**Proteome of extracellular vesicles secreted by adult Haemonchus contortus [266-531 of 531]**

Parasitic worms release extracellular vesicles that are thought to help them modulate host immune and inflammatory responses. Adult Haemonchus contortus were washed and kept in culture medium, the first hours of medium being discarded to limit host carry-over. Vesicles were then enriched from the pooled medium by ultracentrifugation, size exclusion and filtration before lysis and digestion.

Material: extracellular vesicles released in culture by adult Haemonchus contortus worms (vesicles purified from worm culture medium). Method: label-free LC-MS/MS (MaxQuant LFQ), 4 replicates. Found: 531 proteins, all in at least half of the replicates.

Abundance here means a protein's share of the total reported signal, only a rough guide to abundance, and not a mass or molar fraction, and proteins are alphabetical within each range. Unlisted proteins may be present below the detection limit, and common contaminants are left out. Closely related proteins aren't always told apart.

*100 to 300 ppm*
Gene or accession	Protein name
HCON_00001500	domain containing protein, partial
HCON_00002880	protein product
HCON_00003795	protein S17e domain containing protein
HCON_00004450	protein product, partial
HCON_00005800	C1A domain containing protein
HCON_00005990	C1A domain containing protein
HCON_00006180	C1A domain containing protein
HCON_00006210	C1A domain containing protein
HCON_00006320	C1A domain containing protein
HCON_00008300	binding protein domain containing protein
HCON_00008450	protein L15 domain containing protein
HCON_00008840	domain containing protein
HCON_00010880	domain containing protein
HCON_00012320	protein product
HCON_00013470	
HCON_00013950	disease protein Cln3 domain containing protein
HCON_00014510	domain containing protein
HCON_00018240	facilitator superfamily MFS-1 domain containing protein
HCON_00021850	isomerase (PGI) domain containing protein
HCON_00021880	of unknown function DUF1261 domain containing protein
HCON_00022130	assigned gene name protein 40
HCON_00027970	protein S19e domain containing protein
HCON_00029980	protein product
HCON_00031110	M24B and Peptidase M24 domain containing protein
HCON_00034570	substrate transporter domain containing protein
HCON_00034960	acid transporter domain containing protein
HCON_00035130	malate dehydrogenase domain containing protein
HCON_00035280	inhibitor I33 domain containing protein
HCON_00035610	ribonucleoprotein and Adenylate kinase domain containing protein
HCON_00037370	protein CBG15758
HCON_00037815	domain containing protein
HCON_00039040	protein L35Ae domain containing protein
HCON_00041190	hydrolase domain containing protein
HCON_00041495	protein product
HCON_00044480	domain containing protein
HCON_00046930	protein product
HCON_00047200	domain containing protein
HCON_00047700	and Translation elongation factor domain containing protein
HCON_00049590	protein CBG12673
HCON_00053580	Y17G7B.23, isoform b
HCON_00053830	domain containing protein
HCON_00054970	core domain containing protein
HCON_00061770	protein product
HCON_00064370	domain containing protein
HCON_00064490	and ATP-citrate lyase succinyl-CoA ligase domain containing protein
HCON_00064700	acid transporter domain containing protein
HCON_00065090	protein product
HCON_00071150	domain containing protein
HCON_00071310	domain containing protein
HCON_00072140	epimerase dehydratase domain containing protein
HCON_00075300	light chain domain containing protein
HCON_00077290	shock protein 70 domain containing protein
HCON_00080750	Cpn60 TCP-1 domain containing protein
HCON_00080880	of unknown function DUF953 domain containing protein
HCON_00081410	protein product
HCON_00083770	oxidase maturation factor domain containing protein
HCON_00084440	protein product
HCON_00085640	synthesis factor and Translation elongation factor EFTu EF1A domain containing protein
HCON_00088600	lectin domain containing protein
HCON_00093830	1 precursor
HCON_00095260	protein product
HCON_00095380	protein S7 domain containing protein
HCON_00097550	DRAM Sfk1 domain containing protein
HCON_00098390	of unknown function DUF148 domain containing protein
HCON_00098990	protein product
HCON_00100510	extracellular domain containing protein, partial
HCON_00101310	transferase and Aldehyde dehydrogenase domain containing protein
HCON_00101920	AMP deaminase domain containing protein
HCON_00102730	domain containing protein
HCON_00103060	domain containing protein
HCON_00103680	protein product
HCON_00106320	protein product
HCON_00108110	synthetase domain containing protein
HCON_00108430	domain containing protein
HCON_00112180	substrate solute carrier domain containing protein
HCON_00112720	protein product
HCON_00112730	C and C2 calcium-dependent membrane targeting domain containing protein
HCON_00115270	protein S24e domain containing protein
HCON_00116040	of unknown function DUF1261 domain containing protein
HCON_00117720	protein product
HCON_00118750	Sec61 SecY and SecY protein domain containing protein
HCON_00119180	SAR superfamily domain containing protein
HCON_00121080	acid phosphatase domain containing protein
HCON_00124950	ShK toxin domain containing protein
HCON_00125640	domain containing protein
HCON_00125930	acid permease-associated region domain containing protein
HCON_00128120	kinase domain containing protein
HCON_00130060	protein product, partial
HCON_00130290	trefoil and Glycoside hydrolase domain containing protein
HCON_00135710	epimerase dehydratase domain containing protein
HCON_00137510	domain containing protein
HCON_00141140	domain containing protein
HCON_00145980	dehydrogenase GroES and Alcohol dehydrogenase domain containing protein
HCON_00146300	extracellular domain containing protein
HCON_00147420	S-transferase and Translation elongation factor EF1B domain containing protein
HCON_00150945	protein product
HCON_00151010	domain containing protein
HCON_00153650	gp25L p24 domain containing protein
HCON_00156260	M1 domain containing protein
HCON_00156530	
HCON_00161320	protein product
HCON_00164580	isotype-4
HCON_00165270	phosphotransferase domain containing protein
HCON_00167500	acid phosphatase domain containing protein
HCON_00167570	kinase domain containing protein
HCON_00177100	protein product
HCON_00184960	protein HCOI_00842700
HCON_00185210	and Target SNARE coiled-coil region domain containing protein
HCON_00185220	domain containing protein
HCON_00189960	domain containing protein
HCON_00191960	
HCON_00192310	protein L36e domain containing protein
HCON_00193740	protein product
HCON_00193830	C1A domain containing protein
HCON_00194170	substrate transporter domain containing protein
HCON_00194190	protein product

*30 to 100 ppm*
Gene or accession	Protein
HCON_00004020	protein product
HCON_00004330	protein product
HCON_00004590	
HCON_00005890	C1A domain containing protein
HCON_00006270	C1A domain containing protein
HCON_00009440	protein product
HCON_00010370	protein S10 domain containing protein
HCON_00011390	kinase domain containing protein
HCON_00012820	protein CBG17315, partial
HCON_00013240	SH3 domain protein
HCON_00014070	protein S6e domain containing protein
HCON_00015530	domain containing protein
HCON_00016560	protein product
HCON_00018830	protein product
HCON_00022270	domain containing protein
HCON_00022420	domain containing protein
HCON_00023020	I-set domain containing protein, partial
HCON_00024570	protein L37ae domain containing protein
HCON_00024640	protein product
HCON_00025230	PGAM and Metalloenzyme domain containing protein
HCON_00026170	domain containing protein
HCON_00027910	keto reductase domain containing protein
HCON_00029310	protein L1 domain containing protein
HCON_00029960	protein product
HCON_00030130	protein product
HCON_00030680	protein product
HCON_00030860	phosphoprotein 3 domain containing protein
HCON_00035140	malate dehydrogenase domain containing protein
HCON_00036040	domain containing protein
HCON_00036850	protein product
HCON_00042250	protein product
HCON_00042350	dehydrogenase domain containing protein
HCON_00042810	dismutase domain containing protein
HCON_00046910	glycosyltransferase 48kDa subunit domain containing protein
HCON_00047380	protein 1
HCON_00048810	Met metabolism domain containing protein
HCON_00056410	synthetase and 1-(5-Phosphoribosyl)-5-amino-4-imidazole-carboxylate (AIR) carboxylase domain containing protein
HCON_00060860	enzyme domain containing protein
HCON_00061790	protein product
HCON_00063670	enzyme domain containing protein
HCON_00065470	protein product
HCON_00067640	inhibitor I8 domain containing protein
HCON_00067680	inhibitor I8 domain containing protein
HCON_00071280	protein PEBP domain containing protein
HCON_00071580	protein S11 domain containing protein
HCON_00076810	RNA helicase domain containing protein
HCON_00078110	and Endonuclease exonuclease phosphatase and Peptidase M18 domain containing protein
HCON_00079570	transferase domain containing protein
HCON_00080290	biosynthesis domain containing protein
HCON_00081640	substrate solute carrier domain containing protein
HCON_00084830	protein product
HCON_00084840	protein product
HCON_00090290	M12A domain containing protein
HCON_00090800	calnexin domain containing protein
HCON_00091750	domain containing protein
HCON_00092800	fatty acid retinoid binding domain containing protein
HCON_00095150	[Haemonchus contortus]
HCON_00096710	shock protein 70 domain containing protein
HCON_00096950	protein L22e domain containing protein
HCON_00100360	protein product
HCON_00100460	protein HCOI_01208300
HCON_00101300	domain containing protein
HCON_00101590	M12A domain containing protein
HCON_00104070	I domain containing protein
HCON_00104900	briggsae CBR-LNTL-1 protein
HCON_00105130	protein L34e domain containing protein
HCON_00109040	[Haemonchus contortus]
HCON_00110560	protein product, partial
HCON_00111490	domain containing protein
HCON_00117750	protein product
HCON_00118740	protein S13 domain containing protein
HCON_00120120	pyridine nucleotide-disulphide oxidoreductase and Pyridine nucleotide-disulphide oxidoreductase domain containing protein
HCON_00120730	antigen domain containing protein
HCON_00121800	protein product
HCON_00122710	
HCON_00122890	and EGF and Laminin G and GPCR domain containing protein
HCON_00123080	protein product
HCON_00127540	protein product
HCON_00129900	domain containing protein
HCON_00132990	dependent oxidoreductase domain containing protein
HCON_00134410	domain containing protein
HCON_00134820	and SGS domain containing protein
HCON_00136340	domain containing protein
HCON_00136510	
HCON_00137170	processing domain containing protein
HCON_00137280	extracellular domain containing protein
HCON_00149450	gp25L p24 domain containing protein
HCON_00158440	protein product
HCON_00159120	domain containing protein
HCON_00160020	transporter domain containing protein
HCON_00164040	I-set domain containing protein
HCON_00164340	protein product
HCON_00165430	protein product
HCON_00166300	protein L18 L5 domain containing protein
HCON_00169150	acid-binding protein 3
HCON_00184615	binding protein domain containing protein
HCON_00186530	protein product
HCON_00187360	protein product
HCON_00187510	domain containing protein
HCON_00188140	protein product
HCON_00189600	shock protein 70 domain containing protein
HCON_00193210	hydrolase domain containing protein
HCON_00194030	protein product

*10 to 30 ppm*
Id	Protein
HCON_00002890	substrate solute carrier domain containing protein
HCON_00004060	Dicer protein and Stem cell self-renewal protein Piwi domain containing protein
HCON_00007790	shock protein Hsp20 domain containing protein
HCON_00008830	protein product
HCON_00014940	protein product
HCON_00020620	iron superoxide dismutase domain containing protein
HCON_00021870	extracellular domain containing protein
HCON_00025980	hydrolase and Clathrin adaptor domain containing protein
HCON_00027690	dehydrogenase reductase SDR domain containing protein
HCON_00029750	actin-binding domain containing protein
HCON_00035510	dehydrogenase cyclohydrolase domain containing protein
HCON_00036210	domain containing protein
HCON_00036970	protein product
HCON_00041070	Cpn60 TCP-1 domain containing protein
HCON_00052360	hydrolase transferase domain containing protein
HCON_00056540	S-transferase domain containing protein
HCON_00059900	Cpn60 TCP-1 domain containing protein
HCON_00061920	synthase domain containing protein
HCON_00063090	and Cell division protein 48 and Vps4 oligomerisation domain containing protein
HCON_00084530	acid binding and Aminoacyl-tRNA synthetase domain containing protein
HCON_00084540	protein product
HCON_00085890	protein product, partial
HCON_00096060	protein product
HCON_00098180	anhydrase domain containing protein
HCON_00113640	protein product
HCON_00116280	recognition motif and Polyadenylate-binding protein Hyperplastic disc protein domain containing protein
HCON_00117340	sperm protein domain containing protein
HCON_00122680	protein CBG03167
HCON_00127680	UDP-glucosyltransferase domain containing protein
HCON_00134220	actin-binding and Spectrin repeat and Pleckstrin homology domain containing protein
HCON_00138530	I-set and Protein of unknown function DUF1136 domain containing protein, partial
HCON_00140620	lipoyl attachment and 2-oxoacid dehydrogenase acyltransferase domain containing protein
HCON_00143770	protein product
HCON_00158930	domain containing protein
HCON_00164960	protein product
HCON_00167040	protein product
HCON_00174780	protein product
HCON_00186920	
HCON_00186980	shock protein Hsp20 domain containing protein
HCON_00189950	protein product
HCON_00192260	protein product

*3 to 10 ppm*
Gene or accession	Protein
HCON_00023530	PQN-52, isoform c
HCON_00035290	Homology domain containing protein
HCON_00081890	synthase domain containing protein
HCON_00094870	Cpn60 TCP-1 domain containing protein
HCON_00099040	assembly protein (NAP) domain containing protein
HCON_00112110	region and Heat shock protein Hsp90 domain containing protein, partial